# ATP-dependent RNA helicase (CTHT_0033080) in Chaetomium thermophilum [G0S5I5]

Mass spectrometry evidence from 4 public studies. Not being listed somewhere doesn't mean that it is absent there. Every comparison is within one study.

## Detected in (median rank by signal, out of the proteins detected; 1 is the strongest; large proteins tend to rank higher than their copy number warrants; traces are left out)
  mycelium — rank 170 of 3700 (1 study)
  cultured cells — rank 300 of 5000 (1 study)

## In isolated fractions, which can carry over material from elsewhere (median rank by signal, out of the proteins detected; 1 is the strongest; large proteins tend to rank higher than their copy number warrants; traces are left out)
  cultured cells, high-molecular-weight SEC fractions — rank 590 of 3000 (1 study)

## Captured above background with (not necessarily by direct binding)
  SND3-TwinStrep/CCDC47-FLAG pull-down vs wild-type control pull-down, both in the ribosome-pellet fraction — ribosome-pellet fraction of anti-FLAG pull-downs from Chaetomium thermophilum membranes — 2.4× (n=4)